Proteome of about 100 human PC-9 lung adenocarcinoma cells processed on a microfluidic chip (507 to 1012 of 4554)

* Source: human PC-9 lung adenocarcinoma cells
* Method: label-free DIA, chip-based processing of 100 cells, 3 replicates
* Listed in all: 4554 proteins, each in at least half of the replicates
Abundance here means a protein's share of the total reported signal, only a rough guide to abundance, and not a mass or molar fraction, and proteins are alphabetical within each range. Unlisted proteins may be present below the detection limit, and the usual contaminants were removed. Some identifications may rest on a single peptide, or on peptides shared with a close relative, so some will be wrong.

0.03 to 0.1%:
* ABCE1
* ACLY
* ACTR2
* ATP5F1C
* BLVRB
* BZW2
* COPB2
* CPNE3
* CS
* CTNND1
* DNAJB1
* DNM1L
* EHD1
* EIF3G
* EIF3I
* GARS1
* GCLM
* GPI
* HARS1
* HDLBP
* HNRNPH3
* KYNU
* LMNB2
* MCM5
* MVP
* NARS1
* NECAP2
* NUDC
* PAIP1
* PDHA1
* PFN2
* PSMB2
* PSMC4
* PSMD8
* RARS1
* S100A14
* SEPTIN9
* SF3B3
* SRI
* SSR1
* SSR4
* SUPT16H
* TMPO
* TMX1
* TXNDC17
* TXNDC5
* VAPA
* VMA21

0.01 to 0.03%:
* AARS1
* ACAA2
* ACADVL
* ACO2
* ACOT13
* ACOT7
* ACTL6A
* ACTR3
* ADH5
* ADSS2
* AHNAK2
* AIFM1
* AIMP1
* AK1
* ALCAM
* ALDH3A1
* ALDH3A2
* ALDH7A1
* ALYREF
* ANP32B
* ANPEP
* ANXA4
* ANXA8L1
* AP1G1
* AP2B1
* AP2S1
* APEH
* APEX1
* API5
* ARCN1
* ARHGAP1
* ARL1
* ARPC1A
* ARPC1B
* ARPC5
* ARPC5L
* ASPH
* ASS1
* ATAD3A
* ATOX1
* ATP2A2
* ATP5F1D
* ATP5ME
* ATP5MF
* ATP5PB
* ATP5PD
* ATP5PF
* ATP5PO
* ATXN10
* ATXN2L
* BAG2
* BANF1
* BCAT1
* BET1
* BIN1
* BOLA2
* BUB3
* C11orf98
* CAD
* CALR
* CAPG
* CAPRIN1
* CAPZA2
* CAPZB
* CAST
* CAVIN1
* CBR1
* CCDC6
* CD63
* CDV3
* CHCHD3
* CHLSN
* CHMP4B
* CIAPIN1
* CKAP5
* CLIC4
* CLINT1
* CLUH
* CMBL
* CNN3
* COA6
* COLGALT1
* COPB1
* COPE
* COPG1
* COPZ1
* CORO1B
* CORO1C
* CPNE1
* CPNE2
* CPPED1
* CPSF6
* CRABP2
* CRIP1
* CSDE1
* CSNK2A1
* CTPS1
* CTSB
* CUL4B
* CYB5A
* CYB5R3
* DBN1
* DCTN2
* DCTPP1
* DDX18
* DDX39B
* DDX42
* DDX46
* DDX47
* DEK
* DHCR24
* DHX29
* DIAPH1
* DNM2
* DPM1
* DPP3
* DPYSL2
* DSP
* DYNLRB1
* EGFR
* EHD4
* EIF1B/EIF1
* EIF2A
* EIF2S3
* EIF3C
* EIF3E
* EIF3F
* EIF3H
* EIF3K
* EIF3L
* EIF4B
* EIF4G2
* EMC6
* EMD
* ENSA
* EPRS1
* ERG28
* ERP44
* ETF1
* ETHE1
* FAF2
* FAM83H
* FBL
* FDPS
* FH
* FLII
* FLNC
* FUBP3
* FXR1
* FXR2
* G3BP1
* GCN1
* GDA
* GET3
* GFM1
* GFPT2
* GFUS
* GIPC1
* GLS
* GNPDA1
* GOT1
* GPRC5A
* GRPEL1
* GSS
* GTF2I
* GTPBP4
* H1-10
* HACD3
* HADHA
* HADHB
* HAT1
* HEBP1
* HMGB2
* HMGB3
* HNRNPL
* HNRNPUL2
* HP1BP3
* HPCAL1
* HPRT1
* HSPBP1
* HTATIP2
* HUWE1
* HYOU1
* IARS2
* IDH1
* IDH2
* IDH3A
* IGF2BP2
* IGF2BP3
* IL18
* IMMT
* IPO5
* ITGA6
* ITGB4
* JPT1
* JUP
* KIF5B
* KPNA3
* LAMP2
* LAP3
* LARP1
* LARS1
* LCN2
* LGALS3
* LIMA1
* LIPI
* LMAN1
* LMAN2
* LPCAT2
* LRRFIP1
* LSM2
* LSM7
* MACF1
* MAGOH/MAGOHB
* MAP1LC3B2/MAP1LC3B/MAP1LC3A
* MAP2K1
* MAP3K7
* MAPK1
* MARK2
* MARS1
* MAT2B
* MBOAT7
* MCM2
* MCM6
* MCM7
* MCTS1
* ME1
* MESD
* MGST2
* MISP
* MOGS
* MRPL12
* MRPL54
* MRPS22
* MRRF
* MRTO4
* MSH2
* MSH6
* MYADM
* MYBBP1A
* MYO1C
* MYOF
* NAA50
* NANS
* NAPA
* NAT10
* NCBP1
* NCEH1
* NDUFA10
* NIPSNAP2
* NIT2
* NLRP2
* NNT
* NOP56
* NPLOC4
* NPTN
* NRAS
* NRDC
* NSFL1C
* NT5E
* NUCB1
* NUDT21
* NUDT5
* NUMA1
* NUP210
* NUP93
* NUTF2
* OCIAD2
* OGDH
* OSBP
* OXR1
* OXSR1
* PABPN1
* PACSIN2
* PAFAH1B1
* PAFAH1B2
* PAFAH1B3
* PALLD
* PBDC1
* PCBD1
* PCNP
* PCNX4
* PDCD10
* PDCD11
* PDCD5
* PDHB
* PDLIM1
* PDLIM7
* PFDN2
* PFDN6
* PGAM1
* PGAM5
* PGRMC2
* PHF5A
* PIR
* PLIN3
* PLOD3
* PMPCB
* PNPT1
* PODXL
* POLE3
* POLR2E
* POR
* PPME1
* PPP1CC
* PPP1R7
* PPP2CB/PPP2CA
* PPP3CA
* PPP4C
* PRKAR2A
* PRKCSH
* PRMT5
* PRPF19
* PRPF8
* PSMB5
* PSMB7
* PSMC1
* PSMC6
* PSMD11
* PSMD12
* PSMD13
* PSMD14
* PSMD3
* PSMD5
* PSMD6
* PSME2
* PSME3
* PTPA
* PYCARD
* QARS1
* RAB14
* RAB17
* RAB1B
* RAB5C
* RAC2
* RAD23A
* RANBP1
* RANGAP1
* RBM14
* RBM25
* RBM39
* RBM8A
* RCC2
* RECQL
* REXO2
* RFC4
* RNPEP
* RPL10
* RPL23
* RPL24
* RPL29
* RPL36
* RPS24
* RPS27
* RRBP1
* RTCB
* RTN3
* S100A13
* S100A16
* S100A6
* SARNP
* SARS1
* SBDS
* SDHA
* SEC11A
* SEC22B
* SEC61A1
* SEPTIN2
* SEPTIN7
* SERPINB5
* SERPINB8
* SF3A1
* SF3B4
* SFXN1
* SLC16A1
* SLC1A5
* SLC25A13
* SLC25A24
* SLC7A5
* SMC2
* SMC4
* SMS
* SNRNP200
* SNRPA1
* SNRPB/SNRPN
* SNRPD1
* SNU13
* SNW1
* SNX3
* SOD1
* SRM
* SRP14
* SRP68
* SRRM2
* SRSF10
* SRSF7
* SRSF9
* SSRP1
* STAU1
* STRAP
* STT3A
* SULT1A1
* SUMO1
* SYNGR2
* TACSTD2
* TAGLN2
* TBR1
* TCOF1
* TES
* THRAP3
* TIMM13
* TLN1
* TM9SF4
* TMCO1
* TMED10
* TMED5
* TMEM33
* TMEM43
* TMOD3
* TNKS1BP1
* TNPO1
* TOMM34
* TOMM40
* TP53
* TPP2
* TPR
* TRIM25
* TRIM28
* TSN
* TST
* TUBB2A
* TUBB6
* TWF1
* TWF2
* TXNDC12
* UBA1
* UBE2L3
* UBE2V2
* UBLCP1
* UCHL3
* UFM1
* UGP2
* UMPS
* UNC45A
* UPF1
* UQCRB
* UQCRC1
* UQCRC2
* USP10
* VARS1
* VDAC3
* VPS26A
* VPS29
* VTA1
* WDR77
* YARS1
* ZNF185
* ZNF207